# Protein composition of blood plasma from healthy human infants

Blood plasma was collected from healthy infants aged two to eight months. They served as age-matched controls in a study searching for circulating markers of biliary atresia. Plasma proteins were digested and measured by label-free data-independent acquisition mass spectrometry.

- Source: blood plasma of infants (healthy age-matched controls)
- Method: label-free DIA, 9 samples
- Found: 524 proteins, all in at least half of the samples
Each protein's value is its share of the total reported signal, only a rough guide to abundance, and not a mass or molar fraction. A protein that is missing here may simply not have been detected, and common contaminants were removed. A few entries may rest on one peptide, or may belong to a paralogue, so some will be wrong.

1. ALB  250000 ppm
2. IGHG1  50000 ppm
3. APOA1  48000 ppm
4. IGKC  48000 ppm
5. APOA2  31000 ppm
6. TF  25000 ppm
7. HBB  24000 ppm
8. A2M  22000 ppm
9. HBA1  19000 ppm
10. IGLC2  19000 ppm
11. FGB  16000 ppm
12. SERPINA1  14000 ppm
13. ORM1  13000 ppm
14. FGG  13000 ppm
15. HBD  12000 ppm
16. HPX  12000 ppm
17. FGA  11000 ppm
18. ORM2  11000 ppm
19. AHSG  9800 ppm
20. IGLL5  8500 ppm
21. APOC3  8400 ppm
22. IGHG2  8200 ppm
23. HBG1  7000 ppm
24. TTR  6700 ppm
25. C3  6500 ppm
26. HBG2  6300 ppm
27. APOA4  5600 ppm
28. GC  5500 ppm
29. IGKV1-33;gene=IGKV1D-33  5500 ppm
30. APOC1  5200 ppm
31. A1BG  5200 ppm
32. KNG1  5000 ppm
33. APOH  5000 ppm
34. IGKV2D-28  4700 ppm
35. IGHM  4300 ppm
36. IGKV3-20  4100 ppm
37. IGLV1-40  4100 ppm
38. CP  3800 ppm
39. IGHV3-72  3500 ppm
40. IGHG3  3300 ppm
41. SERPINA3  3100 ppm
42. SERPINC1  3100 ppm
43. IGKV1D-12/IGKV1-12  3100 ppm
44. IGLV1-44  3000 ppm
45. IGHV1OR15-1;gene=AC135068.8  3000 ppm
46. VTN  2800 ppm
47. SERPING1  2800 ppm
48. CLU  2800 ppm
49. ITIH2  2600 ppm
50. IGHV5-51  2500 ppm
51. CFH  2500 ppm
52. PLG  2500 ppm
53. TBC1D2  2400 ppm
54. MVB12B  2300 ppm
55. FTCD  2300 ppm
56. TMEM198  2300 ppm
57. FN1  2300 ppm
58. IGHV4-34  2200 ppm
59. ITIH1  2200 ppm
60. C4A  2200 ppm
61. AMBP  2200 ppm
62. APOC4-APOC2  2200 ppm
63. SERPINF2  2100 ppm
64. IGHA1  2000 ppm
65. APOD  2000 ppm
66. HP  2000 ppm
67. APOB  1900 ppm
68. IGHG4  1900 ppm
69. IGKV3-15  1900 ppm
70. F2  1900 ppm
71. APOE  1900 ppm
72. PON1  1900 ppm
73. HCN3  1800 ppm
74. C4BPA  1800 ppm
75. AGT  1700 ppm
76. IGLL1  1600 ppm
77. C1QC  1600 ppm
78. IGKV1D-39/IGKV1-39  1600 ppm
79. IGKV3-11  1500 ppm
80. C4B  1500 ppm
81. AFM  1500 ppm
82. AL645922.1  1400 ppm
83. RBP4  1400 ppm
84. IGHV3-30  1400 ppm
85. ITIH4  1400 ppm
86. PGLYRP2  1400 ppm
87. AZGP1  1300 ppm
88. IGHV3-7  1300 ppm
89. IGLV3-21  1300 ppm
90. SERPINA6  1300 ppm
91. SAA4  1300 ppm
92. LUM  1300 ppm
93. IGKV4-1  1300 ppm
94. HTRA4  1300 ppm
95. APOM  1200 ppm
96. IGHV5-10-1  1200 ppm
97. B2M  1200 ppm
98. IGHV3-33  1200 ppm
99. IGLV2-11  1200 ppm
100. HRG  1100 ppm
101. TMC8  1100 ppm
102. IGKV2D-24/IGKV2-24  1100 ppm
103. CFHR5  1000 ppm
104. GSN  1000 ppm
105. IGLV1-47  1000 ppm
106. IGLV1-51  1000 ppm
107. SERPIND1  990 ppm
108. IGLV6-57  970 ppm
109. IGHV1-18  910 ppm
110. C1QB  900 ppm
111. CFI  820 ppm
112. ADIPOQ  800 ppm
113. IGLV3-10  790 ppm, found in 8 of 9
114. IGLV3-1  780 ppm
115. C7  750 ppm
116. IGHV3OR16-12  750 ppm
117. IGLV2-8  730 ppm
118. GTF2IRD2  720 ppm
119. CETP  720 ppm
120. IGHV3-23  700 ppm
121. C1R  690 ppm
122. IGHV1-69  680 ppm
123. CD5L  670 ppm
124. ITIH3  670 ppm
125. SERPINA7  640 ppm
126. HBA1;gene=HBA2  630 ppm
127. C1S  630 ppm
128. IGKV1-8  630 ppm
129. FBLN1  620 ppm
130. HPR  620 ppm
131. IGLV4-69  610 ppm
132. IGLV3-19  600 ppm
133. SERPINF1  600 ppm
134. C8A  590 ppm
135. C8G  590 ppm
136. SHBG  590 ppm
137. PI16  580 ppm
138. KLKB1  570 ppm
139. IGHV6-1  560 ppm
140. IGHV1-3  560 ppm, found in 8 of 9
141. C1QA  550 ppm
142. SERPINA4  540 ppm
143. IGKV1-17  510 ppm
144. C5  510 ppm
145. IGHV3-74  500 ppm
146. CPN1  490 ppm
147. PROS1  490 ppm
148. GFM2  490 ppm, found in 8 of 9
149. FCN3  480 ppm
150. IGKV3D-20  480 ppm
151. IGHV1-2  470 ppm
152. CPN2  460 ppm
153. APCS  450 ppm
154. JCHAIN  440 ppm
155. C2  440 ppm
156. C6  440 ppm
157. LRBA  430 ppm
158. KNG1  430 ppm
159. IGHV3-49  420 ppm
160. IGHV1-69-2  420 ppm, found in 8 of 9
161. IGHV1-69D  420 ppm, found in 8 of 9
162. ZNF99  410 ppm
163. IGHV2-5  400 ppm
164. LGALS3BP  400 ppm
165. IGKV1-16  400 ppm
166. IGKV1-27  400 ppm
167. CLN3;gene=CLN3;gene=CLN3;gene=CLN3;gene=AC138894.1;gene=CLN3;gene=CLN3;gene=CLN3;gene=CLN3  400 ppm
168. C1S  400 ppm
169. CLIP2  400 ppm
170. C9  390 ppm
171. LRG1  390 ppm
172. HABP2  380 ppm
173. PLTP  380 ppm
174. CLEC3B  380 ppm
175. IGHV2-70D  370 ppm
176. IGKV6-21  370 ppm
177. ATRN  360 ppm
178. ITGA8  350 ppm
179. IGHV3-64D  340 ppm
180. IGHV1-46  340 ppm
181. FBLN1  340 ppm
182. IGHV4-59/IGHV4-61  330 ppm
183. C8B  330 ppm
184. APOL1  330 ppm
185. CFHR2  320 ppm
186. FGG  310 ppm
187. IGLV2-18  310 ppm
188. CST3  310 ppm
189. IGLV3-25  310 ppm
190. LYZ  310 ppm
191. IGF2  300 ppm
192. GPX3  300 ppm
193. ECM1  290 ppm
194. APOF  290 ppm
195. IGHV3-35  280 ppm
196. F13B  280 ppm
197. AQR  270 ppm
198. IGHV3-21  270 ppm
199. IGKV3D-15  260 ppm
200. C4BPB  260 ppm
201. IGLV3-27  250 ppm
202. IGHV3-73  250 ppm
203. PPBP  250 ppm
204. MBL2  250 ppm
205. MASP1  250 ppm
206. F12  250 ppm
207. SERPINA5  240 ppm
208. PF4  240 ppm
209. BTD  240 ppm
210. CPB2  230 ppm
211. AOC3  230 ppm
212. PRDX2  230 ppm
213. BCHE  230 ppm
214. F10  230 ppm
215. FETUB  230 ppm
216. IGHV1-24  230 ppm
217. IGLV5-45  220 ppm
218. IGFALS  220 ppm
219. IGLV1-36  220 ppm
220. IGHV3-43  220 ppm
221. F13A1  210 ppm
222. IGHV7-4-1  210 ppm, found in 5 of 9
223. GPLD1  200 ppm
224. SELENOP  200 ppm
225. IGHV3-15  200 ppm
226. LCAT  200 ppm
227. ACTC1/ACTA1  200 ppm
228. IGKV2-30/IGKV2D-30  200 ppm
229. AP2A2/AP2A1  190 ppm
230. IGLV3-16  190 ppm
231. IGHV3-11  190 ppm, found in 8 of 9
232. FCN2  190 ppm
233. IGLV9-49  190 ppm
234. IGHV3-53  190 ppm, found in 7 of 9
235. PTGDS  190 ppm
236. IGKV6D-21  180 ppm
237. IGHV4-39  180 ppm
238. IGHA2  180 ppm
239. PFN1  170 ppm, found in 8 of 9
240. IGHV3-13  170 ppm
241. ACAN  170 ppm
242. ACTG1  170 ppm
243. CA1  170 ppm, found in 8 of 9
244. RPS27A/UBB/UBC/…  160 ppm
245. IGHV3-64  160 ppm
246. IGHV4-4  160 ppm, found in 8 of 9
247. HGFAC  150 ppm
248. COL1A1  150 ppm
249. IGKV2D-29  150 ppm
250. MST1  150 ppm
251. SPP2  150 ppm
252. PRDX1  150 ppm
253. CDH5  150 ppm
254. COMP  150 ppm
255. TIMP1  150 ppm, found in 6 of 9
256. MASP2  140 ppm
257. SELL  140 ppm
258. VASN  140 ppm
259. IGHV4-28  140 ppm
260. SLC38A4  140 ppm
261. FCHSD2  140 ppm
262. APMAP  140 ppm
263. LBP  140 ppm
264. IGHV3OR15-7  140 ppm
265. APOC4  140 ppm
266. HBE1  130 ppm
267. IGKV1-5  130 ppm
268. RNASE1  130 ppm
269. IGKV2D-40/IGKV2-40  130 ppm
270. CTBS  130 ppm
271. CD44  130 ppm
272. IGHV2-26  130 ppm
273. THBS1  130 ppm
274. BLVRB  130 ppm
275. F9  120 ppm
276. IGKV1D-13  120 ppm
277. TCN1  120 ppm
278. IGHV3-48  120 ppm, found in 8 of 9
279. CFP  120 ppm
280. TGFBI  120 ppm
281. GGH  110 ppm
282. CFD  110 ppm
283. F5  110 ppm
284. POSTN  110 ppm
285. VWF  110 ppm
286. THBS4  110 ppm
287. IGKV1D-16  110 ppm, found in 8 of 9
288. ERN1  110 ppm, found in 7 of 9
289. SERPINA10  100 ppm
290. FSD1  100 ppm
291. IGFBP2  100 ppm
292. C1RL  100 ppm
293. GAPDH  97 ppm
294. TF  96 ppm
295. CD14  96 ppm
296. EFEMP1  96 ppm
297. TXN  94 ppm
298. CAT  94 ppm
299. TECTA  94 ppm
300. PROC  91 ppm
301. IGLV4-60  91 ppm, found in 8 of 9
302. PRG4  91 ppm
303. HLA-A  88 ppm, found in 6 of 9
304. OLFM1  88 ppm
305. LPA  86 ppm
306. IGFBP3  85 ppm
307. COLEC11  84 ppm
308. GRN  84 ppm
309. PCYOX1  81 ppm
310. LYVE1  80 ppm
311. IGLV3-9  79 ppm
312. QSOX1  77 ppm
313. GP1BA  77 ppm
314. F11  76 ppm
315. FBP1  72 ppm, found in 5 of 9
316. ICAM2  71 ppm
317. HERC2  71 ppm, found in 8 of 9
318. GYPA  71 ppm, found in 8 of 9
319. TFRC  67 ppm
320. TNXB  64 ppm
321. CA2  63 ppm, found in 8 of 9
322. MMRN2  62 ppm
323. COL11A2  60 ppm
324. IGHV3-38  60 ppm
325. CTSZ  60 ppm, found in 6 of 9
326. LDHB  59 ppm
327. SOD1  59 ppm, found in 8 of 9
328. PRG2  58 ppm, found in 7 of 9
329. FUCA1  58 ppm
330. PIGR  57 ppm
331. VCAM1  57 ppm
332. COLEC10  57 ppm
333. HSPA8  57 ppm
334. KRTDAP  57 ppm
335. COL1A2  56 ppm
336. ENO1  55 ppm, found in 7 of 9
337. FCGBP  53 ppm
338. PROCR  49 ppm
339. OMD  49 ppm, found in 8 of 9
340. CD93  49 ppm
341. PRDX6  49 ppm
342. SAA1  47 ppm
343. SPARCL1  47 ppm
344. CDC42BPB  47 ppm
345. FUCA2  46 ppm
346. AC002094.3  45 ppm
347. COL3A1  44 ppm
348. CRTAC1  44 ppm
349. PLXDC2  44 ppm
350. ITGB1  43 ppm
351. BPGM  41 ppm
352. HBZ  41 ppm, found in 8 of 9
353. ALDOB  40 ppm
354. F7  40 ppm
355. FERMT3  40 ppm, found in 5 of 9
356. IGKV1D-8  39 ppm
357. COL6A1  39 ppm
358. ITGA2  39 ppm
359. ICOSLG  38 ppm
360. TNC  38 ppm
361. HSPG2  38 ppm
362. SNX25  37 ppm
363. HSPA5  37 ppm
364. COL6A3  37 ppm
365. ISLR  36 ppm
366. PROZ  36 ppm
367. IGHV1-58  36 ppm, found in 7 of 9
368. COL2A1  36 ppm
369. IGHV1-45  36 ppm
370. S100A8  36 ppm
371. SLC4A1  36 ppm
372. MMP2  35 ppm
373. FCGR3A  35 ppm
374. LCP1  35 ppm
375. PPIA  35 ppm
376. CP  35 ppm, found in 5 of 9
377. KIF5B/KIF5C/KIF5A  34 ppm
378. ANPEP  33 ppm
379. HBM  33 ppm, found in 8 of 9
380. CADM1  33 ppm, found in 8 of 9
381. NOTCH3  33 ppm
382. CDH1  32 ppm
383. OGN  32 ppm
384. IGFBP4  31 ppm
385. PCOLCE  31 ppm
386. NME1  31 ppm, found in 7 of 9
387. LTF  31 ppm
388. MAN1A1  30 ppm
389. MYO5B  29 ppm
390. COL18A1  29 ppm
391. FAM3D  28 ppm, found in 7 of 9
392. MMRN1  28 ppm
393. MCAM  27 ppm
394. PZP  27 ppm, found in 8 of 9
395. ADGRG2  27 ppm
396. SELENBP1  27 ppm
397. ALDOA  27 ppm
398. FGFBP2  27 ppm
399. PTPRJ  27 ppm
400. ALCAM  26 ppm
401. ENPP2  25 ppm
402. SPARC  25 ppm
403. CSF1R  25 ppm
404. VCL  24 ppm, found in 7 of 9
405. ITIH4  24 ppm
406. RNASE4  24 ppm
407. S100A9  24 ppm
408. PTPRG  23 ppm
409. IGHD  23 ppm, found in 8 of 9
410. PRAP1  23 ppm, found in 5 of 9
411. TTN  23 ppm, found in 7 of 9
412. PCSK9  23 ppm
413. GSR  23 ppm
414. ANG  23 ppm
415. C3  22 ppm
416. PCDH12  22 ppm
417. YWHAZ  22 ppm, found in 8 of 9
418. FBLN5  21 ppm
419. VNN1  21 ppm, found in 8 of 9
420. CD163  21 ppm
421. YWHAE  21 ppm
422. PVR  21 ppm
423. CAMP  20 ppm
424. NID1  20 ppm
425. TIMP2  20 ppm
426. PLEKHG3  20 ppm
427. PKM  19 ppm
428. DPP4  19 ppm
429. SPP1  19 ppm
430. CILP2  18 ppm
431. CCDC126  18 ppm, found in 7 of 9
432. ADAMDEC1  18 ppm
433. CR2  18 ppm, found in 8 of 9
434. CNTN1  18 ppm
435. SUN3  18 ppm, found in 7 of 9
436. GLIPR2  18 ppm
437. ABI3BP  17 ppm, found in 8 of 9
438. MINPP1  17 ppm
439. CHL1  17 ppm
440. CFL1  17 ppm
441. TPI1  17 ppm
442. CD248  16 ppm, found in 7 of 9
443. CFHR4  16 ppm, found in 7 of 9
444. GSTO1  16 ppm
445. AFP  16 ppm, found in 8 of 9
446. PLA2G7  15 ppm, found in 7 of 9
447. CCL14  15 ppm
448. SOD3  15 ppm
449. NRP1  15 ppm
450. MAP4  15 ppm
451. PSAP  15 ppm, found in 8 of 9
452. LDHA  15 ppm
453. LAMP2  15 ppm
454. PNP  15 ppm, found in 6 of 9
455. ADAMTSL4  14 ppm
456. ICAM1  14 ppm
457. HSP90B1  14 ppm
458. PGK1  14 ppm, found in 6 of 9
459. OAF  14 ppm, found in 8 of 9
460. PEPD  14 ppm
461. SERPINA11  13 ppm, found in 8 of 9
462. IGLL1  13 ppm
463. CD109  13 ppm
464. SERPINA3  13 ppm
465. DEFA3/DEFA1  13 ppm, found in 8 of 9
466. CTSD  13 ppm
467. BASP1  13 ppm, found in 8 of 9
468. RARRES2  12 ppm
469. DSG2  12 ppm
470. FAH  12 ppm, found in 7 of 9
471. IL1RAP  12 ppm, found in 8 of 9
472. FLNA  11 ppm, found in 6 of 9
473. NAGLU  11 ppm
474. FAP  11 ppm
475. ALAD  10 ppm, found in 8 of 9
476. NOTCH2  10 ppm
477. IGF2R  9.7 ppm
478. LRP1  9.4 ppm
479. FGL1  9.1 ppm, found in 6 of 9
480. CDH2  9 ppm, found in 6 of 9
481. FBN1  9 ppm, found in 8 of 9
482. TUBA1B  8.6 ppm, found in 5 of 9
483. COL12A1  8.4 ppm, found in 7 of 9
484. SPTA1  8.2 ppm, found in 7 of 9
485. SP3  7.6 ppm, found in 8 of 9
486. ADAMTS13  7.5 ppm, found in 8 of 9
487. GANAB  7.5 ppm, found in 5 of 9
488. FLT4  7.4 ppm
489. IGLV5-52  7 ppm, found in 7 of 9
490. MARCKS  7 ppm, found in 8 of 9
491. ADGRF5  6.8 ppm, found in 6 of 9
492. IGF1  6.7 ppm
493. H4C1  6.7 ppm, found in 8 of 9
494. CDH6  6 ppm
495. PDILT  5.8 ppm, found in 7 of 9
496. CORO1A  5.8 ppm
497. NPC2  5.6 ppm, found in 6 of 9
498. PEBP1  5.5 ppm, found in 6 of 9
499. ADGRG6  5.5 ppm, found in 6 of 9
500. ANGPTL3  5.4 ppm, found in 8 of 9
501. ROBO4  5.3 ppm, found in 6 of 9
502. NRCAM  5.2 ppm
503. HEG1  4.8 ppm, found in 7 of 9
504. MEGF8  4.5 ppm
505. COL16A1  4.4 ppm, found in 5 of 9
506. MSN  4.3 ppm, found in 7 of 9
507. LAMB1  4.3 ppm, found in 6 of 9
508. IGFBP7  4.1 ppm, found in 7 of 9
509. RTN4RL2  3.8 ppm, found in 8 of 9
510. IGKV1-37/IGKV1D-37  3.7 ppm, found in 5 of 9
511. MYH9  3.4 ppm, found in 5 of 9
512. SPTB  3.4 ppm, found in 7 of 9
513. ITGB3  3.3 ppm, found in 5 of 9
514. SELP  3.2 ppm, found in 5 of 9
515. TUBB  2.8 ppm, found in 6 of 9
516. TLN1  2.7 ppm, found in 6 of 9
517. NCAM2  2 ppm, found in 6 of 9
518. CEACAM1  1.9 ppm, found in 6 of 9
519. SSC5D  1.7 ppm, found in 7 of 9
520. VCP  1.5 ppm, found in 5 of 9
521. GOLM1  1.3 ppm, found in 5 of 9
522. H6PD  0.82 ppm, found in 7 of 9
523. UNC45A  0.73 ppm, found in 7 of 9
524. LRRC30  0.00057 ppm

Albumin, immunoglobulins, apolipoproteins A-I and A-II, transferrin, alpha-2-macroglobulin and fibrinogen chains head the list, as expected for plasma. Hemoglobin chains, including the fetal gamma chains HBG1 and HBG2, are also prominent. Fetal hemoglobin is still present in early infancy, and the hemoglobin signal may partly reflect some red-cell lysis during collection.